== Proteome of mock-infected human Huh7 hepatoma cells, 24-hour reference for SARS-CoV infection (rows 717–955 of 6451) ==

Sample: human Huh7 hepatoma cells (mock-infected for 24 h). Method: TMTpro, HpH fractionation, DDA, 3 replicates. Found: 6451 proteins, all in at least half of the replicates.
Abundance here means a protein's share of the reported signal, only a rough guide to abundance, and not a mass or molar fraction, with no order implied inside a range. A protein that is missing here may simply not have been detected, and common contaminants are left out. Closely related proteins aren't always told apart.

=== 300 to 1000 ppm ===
ATP-binding cassette sub-family E member 1 (ABCE1) [P61221]; Acetyl-CoA acetyltransferase, cytosolic (ACAT2) [Q9BWD1]; Alpha-adducin (ADD1) [P35611]; S-adenosylhomocysteine hydrolase-like protein 1 (AHCYL1) [O43865]; AP-1 complex subunit mu-1 (AP1M1) [Q9BXS5]; AP-2 complex subunit beta (AP2B1) [P63010]; Rho GDP-dissociation inhibitor 1 (ARHGDIA) [P52565]; Plasma membrane calcium-transporting ATPase 1 (ATP2B1) [P20020]; PAT complex subunit CCDC47 (CCDC47) [Q96A33]; Hsp90 co-chaperone Cdc37 (CDC37) [Q16543]; Cell division cycle 5-like protein (CDC5L) [Q99459]; Cadherin-17 (CDH17) [Q12864]; 2',3'-cyclic-nucleotide 3'-phosphodiesterase (CNP) [P09543]; Cytochrome c oxidase subunit 6C (COX6C) [P09669]; Cleavage and polyadenylation specificity factor subunit 1 (CPSF1) [Q10570]; Casein kinase II subunit alpha (CSNK2A1) [P68400]; Dynactin subunit 2 (DCTN2) [Q13561]; ATP-dependent RNA helicase DDX42 (DDX42) [Q86XP3]; Dihydrolipoyllysine-residue succinyltransferase component of 2-oxoglutarate dehydrogenase complex, mitochondrial (DLST) [P36957]; DnaJ homolog subfamily B member 11 (DNAJB11) [Q9UBS4]; DnaJ homolog subfamily C member 13 (DNAJC13) [O75165]; DnaJ homolog subfamily C member 8 (DNAJC8) [O75937]; Dedicator of cytokinesis protein 7 (DOCK7) [Q96N67]; Dihydropyrimidinase-related protein 2 (DPYSL2) [Q16555]; Proteasome adapter and scaffold protein ECM29 (ECPAS) [Q5VYK3]; Eukaryotic translation initiation factor 3 subunit G (EIF3G) [O75821]; Erlin-2 (ERLIN2) [O94905]; Peptidyl-prolyl cis-trans isomerase FKBP3 (FKBP3) [Q00688]; Flotillin-1 (FLOT1) [O75955]; Flotillin-2 (FLOT2) [Q14254].
Ras GTPase-activating protein-binding protein 1 (G3BP1) [Q13283]; Trifunctional purine biosynthetic protein adenosine-3 (GART) [P22102]; Golgi-specific brefeldin A-resistance guanine nucleotide exchange factor 1 (GBF1) [Q92538]; Glycerol kinase (GK) [P32189]; GMP synthase [glutamine-hydrolyzing] (GMPS) [P49915]; Histone H1.0 (H1-0) [P07305]; Very-long-chain (3R)-3-hydroxyacyl-CoA dehydratase 3 (HACD3) [Q9P035]; High mobility group protein HMGI-C (HMGA2) [P52926]; Protein HTATIP2 (HTATIP2) [Q9BUP3]; Integrin alpha-6 (ITGA6) [P23229]; Cell growth-regulating nucleolar protein (LYAR) [Q9NX58]; S-adenosylmethionine synthase isoform type-2 (MAT2A) [P31153]; 3-mercaptopyruvate sulfurtransferase (MPST) [P25325]; Large ribosomal subunit protein uL11m (MRPL11) [Q9Y3B7]; Monofunctional C1-tetrahydrofolate synthase, mitochondrial (MTHFD1L) [Q6UB35]; Myosin-14 (MYH14) [Q7Z406]; Myosin light polypeptide 6 (MYL6) [P60660]; Nck-associated protein 1 (NCKAP1) [Q9Y2A7]; Nestin (NES) [P48681]; Nuclear pore complex protein Nup133 (NUP133) [Q8WUM0]; Obg-like ATPase 1 (OLA1) [Q9NTK5]; Dynamin-like GTPase OPA1, mitochondrial (OPA1) [O60313]; Partitioning defective 3 homolog (PARD3) [Q8TEW0]; Protein disulfide-isomerase A5 (PDIA5) [Q14554]; PDZ and LIM domain protein 5 (PDLIM5) [Q96HC4]; Sister chromatid cohesion protein PDS5 homolog A (PDS5A) [Q29RF7]; Sister chromatid cohesion protein PDS5 homolog B (PDS5B) [Q9NTI5]; Peroxisomal trans-2-enoyl-CoA reductase (PECR) [Q9BY49]; Presequence protease, mitochondrial (PITRM1) [Q5JRX3]; Multifunctional procollagen lysine hydroxylase and glycosyltransferase LH3 (PLOD3) [O60568].
Peroxiredoxin-2 (PRDX2) [P32119]; Proteasome subunit alpha type-2 (PSMA2) [P25787]; Proteasome subunit beta type-1 (PSMB1) [P20618]; 26S proteasome non-ATPase regulatory subunit 12 (PSMD12) [O00232]; Paraspeckle component 1 (PSPC1) [Q8WXF1]; Ras-related protein Rab-14 (RAB14) [P61106]; Ras-related protein Rab-1A (RAB1A) [P62820]; Telomere-associated protein RIF1 (RIF1) [Q5UIP0]; Large ribosomal subunit protein uL5 (RPL11) [P62913]; Large ribosomal subunit protein uL11 (RPL12) [P30050]; Large ribosomal subunit protein eL43 (RPL37A) [P61513]; Small ribosomal subunit protein eS24 (RPS24) [P62847]; Ribonucleoside-diphosphate reductase large subunit (RRM1) [P23921]; Histone deacetylase complex subunit SAP18 (SAP18) [O00422]; Ribosome maturation protein SBDS (SBDS) [Q9Y3A5]; Sphingosine-1-phosphate lyase 1 (SGPL1) [O95470]; Tricarboxylate transport protein, mitochondrial (SLC25A1) [P53007]; U2 small nuclear ribonucleoprotein A' (SNRPA1) [P09661]; Small nuclear ribonucleoprotein Sm D2 (SNRPD2) [P62316]; Superoxide dismutase [Cu-Zn] (SOD1) [P00441]; Signal recognition particle subunit SRP72 (SRP72) [O76094]; Signal recognition particle receptor subunit alpha (SRPRA) [P08240]; Stomatin-like protein 2, mitochondrial (STOML2) [Q9UJZ1]; Succinate--CoA ligase [ADP/GDP-forming] subunit alpha, mitochondrial (SUCLG1) [P53597]; Synapse-associated protein 1 (SYAP1) [Q96A49]; Threonine--tRNA ligase 1, cytoplasmic (TARS1) [P26639]; Splicing factor U2AF 65 kDa subunit (U2AF2) [P26368]; Nucleolar transcription factor 1 (UBTF) [P17480]; E3 UFM1-protein ligase 1 (UFL1) [O94874]; Cytochrome b-c1 complex subunit 7 (UQCRB) [P14927].
Ubiquitin carboxyl-terminal hydrolase 5 (USP5) [P45974]; Small subunit processome component 20 homolog (UTP20) [O75691]; Vasodilator-stimulated phosphoprotein (VASP) [P50552]; Vimentin (VIM) [P08670].

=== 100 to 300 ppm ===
Alpha-aminoadipic semialdehyde synthase, mitochondrial (AASS) [Q9UDR5]; Golgi resident protein GCP60 (ACBD3) [Q9H3P7]; Acyl-coenzyme A thioesterase 1 (ACOT1) [Q86TX2]; Actin-related protein 2 (ACTR2) [P61160]; Activator of 90 kDa heat shock protein ATPase homolog 1 (AHSA1) [O95433]; Aminoacyl tRNA synthase complex-interacting multifunctional protein 1 (AIMP1) [Q12904]; CD166 antigen (ALCAM) [Q13740]; Fructose-bisphosphate aldolase C (ALDOC) [P09972]; AP-1 complex subunit beta-1 (AP1B1) [Q10567]; AP-1 complex subunit gamma-1 (AP1G1) [O43747]; AP-2 complex subunit alpha-1 (AP2A1) [O95782]; ADP-ribosylation factor 1 (ARF1) [P84077]; Actin-related protein 2/3 complex subunit 1B (ARPC1B) [O15143]; Asparagine synthetase [glutamine-hydrolyzing] (ASNS) [P08243]; ATP synthase peripheral stalk subunit b, mitochondrial (ATP5PB) [P24539]; V-type proton ATPase catalytic subunit A (ATP6V1A) [P38606]; Complement component 1 Q subcomponent-binding protein, mitochondrial (C1QBP) [Q07021]; Glutamine amidotransferase-like class 1 domain-containing protein 3B, mitochondrial (C21orf33) [A0A0B4J2D5].
Complement C3 (C3) [P01024]; Caprin-1 (CAPRIN1) [Q14444]; Cyclin-dependent kinase 1 (CDK1) [P06493]; Clusterin (CLU) [P10909]; Clustered mitochondria protein homolog (CLUH) [O75153]; NADH-cytochrome b5 reductase 1 (CYB5R1) [Q9UHQ9]; Probable ATP-dependent RNA helicase DDX6 (DDX6) [P26196]; 2,4-dienoyl-CoA reductase [(3E)-enoyl-CoA-producing], mitochondrial (DECR1) [Q16698]; 7-dehydrocholesterol reductase (DHCR7) [Q9UBM7]; Dihydrolipoyllysine-residue acetyltransferase component of pyruvate dehydrogenase complex, mitochondrial (DLAT) [P10515]; DnaJ homolog subfamily A member 2 (DNAJA2) [O60884]; DnaJ homolog subfamily C member 7 (DNAJC7) [Q99615]; Thymidylate kinase (DTYMK) [P23919]; Probable rRNA-processing protein EBP2 (EBNA1BP2) [Q99848]; Enoyl-CoA delta isomerase 1, mitochondrial (ECI1) [P42126]; Endothelial differentiation-related factor 1 (EDF1) [O60869]; Eukaryotic translation initiation factor 3 subunit D (EIF3D) [O15371]; Eukaryotic translation initiation factor 5A-1 (EIF5A) [P63241].
ER membrane protein complex subunit 1 (EMC1) [Q8N766]; Epiplakin (EPPK1) [P58107]; Endoplasmic reticulum aminopeptidase 1 (ERAP1) [Q9NZ08]; Exosome complex component 10 (EXOSC10) [Q01780]; Fatty acid-binding protein 5 (FABP5) [Q01469]; Fascin (FSCN1) [Q16658]; RNA-binding protein FXR1 (FXR1) [P51114]; Glucose-6-phosphate 1-dehydrogenase (G6PD) [P11413]; Polypeptide N-acetylgalactosaminyltransferase 2 (GALNT2) [Q10471]; Glutaredoxin-3 (GLRX3) [O76003]; Golgi membrane protein 1 (GOLM1) [Q8NBJ4]; Glycerol-3-phosphate dehydrogenase, mitochondrial (GPD2) [P43304]; Glutathione synthetase (GSS) [P48637]; Histidine--tRNA ligase, cytoplasmic (HARS1) [P12081]; Hexokinase-2 (HK2) [P52789]; Heterogeneous nuclear ribonucleoprotein F (HNRNPF) [P52597]; Heterogeneous nuclear ribonucleoprotein H3 (HNRNPH3) [P31942]; 3-hydroxyacyl-CoA dehydrogenase type-2 (HSD17B10) [Q99714].
17-beta-hydroxysteroid dehydrogenase type 2 (HSD17B2) [P37059]; Insulin-like growth factor 2 mRNA-binding protein 3 (IGF2BP3) [O00425]; Importin-5 (IPO5) [O00410]; Integrin alpha-V (ITGAV) [P06756]; LIM and SH3 domain protein 1 (LASP1) [Q14847]; LIM domain and actin-binding protein 1 (LIMA1) [Q9UHB6]; Lanosterol synthase (LSS) [P48449]; Core histone macro-H2A.1 (MACROH2A1) [O75367]; Mesencephalic astrocyte-derived neurotrophic factor (MANF) [P55145]; Amine oxidase [flavin-containing] A (MAOA) [P21397]; Amine oxidase [flavin-containing] B (MAOB) [P27338]; Mitogen-activated protein kinase 1 (MAPK1) [P28482]; MARCKS-related protein (MARCKSL1) [P49006]; Mediator of DNA damage checkpoint protein 1 (MDC1) [Q14676]; NAD-dependent malic enzyme, mitochondrial (ME2) [P23368]; Malectin (MLEC) [Q14165]; Large ribosomal subunit protein uL1m (MRPL1) [Q9BYD6]; Small ribosomal subunit protein uS5m (MRPS5) [P82675].
mRNA turnover protein 4 homolog (MRTO4) [Q9UKD2]; DNA mismatch repair protein Msh2 (MSH2) [P43246]; DNA mismatch repair protein Msh6 (MSH6) [P52701]; Nascent polypeptide-associated complex subunit alpha, muscle-specific form (NACA) [E9PAV3]; NAD kinase 2, mitochondrial (NADK2) [Q4G0N4]; Asparagine--tRNA ligase, cytoplasmic (NARS1) [O43776]; Sterol-4-alpha-carboxylate 3-dehydrogenase, decarboxylating (NSDHL) [Q15738]; 2-oxoglutarate dehydrogenase complex component E1 (OGDH) [Q02218]; Serine/threonine-protein kinase PAK 2 (PAK2) [Q13177]; Protein PALS2 (PALS2) [Q9NZW5]; Phosphoenolpyruvate carboxykinase [GTP], mitochondrial (PCK2) [Q16822]; Protein-L-isoaspartate(D-aspartate) O-methyltransferase (PCMT1) [P22061]; PEST proteolytic signal-containing nuclear protein (PCNP) [Q8WW12]; Pyruvate dehydrogenase E1 component subunit beta, mitochondrial (PDHB) [P11177]; PDZ and LIM domain protein 1 (PDLIM1) [O00151]; Pescadillo homolog (PES1) [O00541]; Membrane-associated progesterone receptor component 2 (PGRMC2) [O15173]; Pleiotropic regulator 1 (PLRG1) [O43660].
Mitochondrial-processing peptidase subunit alpha (PMPCA) [Q10713]; Peptidyl-prolyl cis-trans isomerase D (PPID) [Q08752]; Protein arginine N-methyltransferase 5 (PRMT5) [O14744]; Protein PRRC2A (PRRC2A) [P48634]; Tyrosine-protein phosphatase non-receptor type 1 (PTPN1) [P18031]; Glycogen phosphorylase, brain form (PYGB) [P11216]; Glycogen phosphorylase, liver form (PYGL) [P06737]; Ras-related protein Rab-35 (RAB35) [Q15286]; Rab3 GTPase-activating protein catalytic subunit (RAB3GAP1) [Q15042]; DNA repair protein RAD50 (RAD50) [Q92878]; RNA-binding protein 39 (RBM39) [Q14498]; ATP-dependent DNA helicase Q1 (RECQL) [P46063]; Large ribosomal subunit protein uL16 (RPL10) [P27635]; Large ribosomal subunit protein eL29 (RPL29) [P47914]; Large ribosomal subunit protein eL31 (RPL31) [P62899]; Large ribosomal subunit protein eL42 (RPL36A) [P83881]; Large ribosomal subunit protein eL38 (RPL38) [P63173]; Small ribosomal subunit protein uS11 (RPS14) [P62263].
Small ribosomal subunit protein uS8 (RPS15A) [P62244]; Small ribosomal subunit protein uS10 (RPS20) [P60866]; Small ribosomal subunit protein eS21 (RPS21) [P63220]; Ribosomal RNA processing protein 1 homolog B (RRP1B) [Q14684]; Reticulon-4 (RTN4) [Q9NQC3]; U4/U6.U5 tri-snRNP-associated protein 1 (SART1) [O43290]; Protein scribble homolog (SCRIB) [Q14160]; Protein transport protein Sec24C (SEC24C) [P53992]; Translocation protein SEC62 (SEC62) [Q99442]; Sideroflexin-1 (SFXN1) [Q9H9B4]; Paired amphipathic helix protein Sin3a (SIN3A) [Q96ST3]; Mitochondrial carnitine/acylcarnitine carrier protein (SLC25A20) [O43772]; ADP/ATP translocase 2 (SLC25A5) [P05141]; U5 small nuclear ribonucleoprotein 40 kDa protein (SNRNP40) [Q96DI7]; Beta-1-syntrophin (SNTB1) [Q13884]; Sorting nexin-2 (SNX2) [O60749]; Sorting nexin-5 (SNX5) [Q9Y5X3]; Protein SON (SON) [P18583].
Serine/arginine repetitive matrix protein 2 (SRRM2) [Q9UQ35]; Serine/arginine-rich splicing factor 6 (SRSF6) [Q13247]; Spermatid perinuclear RNA-binding protein (STRBP) [Q96SI9]; Transgelin-2 (TAGLN2) [P37802]; Tubulin-specific chaperone A (TBCA) [O75347]; Protein-glutamine gamma-glutamyltransferase 2 (TGM2) [P21980]; THO complex subunit 2 (THOC2) [Q8NI27]; Transmembrane protein 214 (TMEM214) [Q6NUQ4]; Transmembrane protein 43 (TMEM43) [Q9BTV4]; Thioredoxin-related transmembrane protein 2 (TMX2) [Q9Y320]; tRNA methyltransferase 10 homolog C (TRMT10C) [Q7L0Y3]; Alpha-taxilin (TXLNA) [P40222]; Splicing factor U2AF 35 kDa subunit-like protein (U2AF1) [P0DN76]; SUMO-conjugating enzyme UBC9 (UBE2I) [P63279]; U3 small nucleolar RNA-associated protein 14 homolog A (UTP14A) [Q9BVJ6]; Wolframin (WFS1) [O76024]; ATP-dependent zinc metalloprotease YME1L1 (YME1L1) [Q96TA2]; Zinc finger CCCH domain-containing protein 18 (ZC3H18) [Q86VM9].
Zinc finger CCCH-type antiviral protein 1 (ZC3HAV1) [Q7Z2W4].